# Neurospora crassa pyr-7, CTP synthase [Q7RZV2]

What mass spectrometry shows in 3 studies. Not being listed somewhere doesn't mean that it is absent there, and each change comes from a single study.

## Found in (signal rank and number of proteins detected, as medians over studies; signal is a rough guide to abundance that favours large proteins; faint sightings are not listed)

mycelium [no. 200 of 3600 (1 study)]
conidia [no. 330 of 3600 (1 study)]
cultured cells [no. 380 of 3200 (2 studies, 290 to 480)]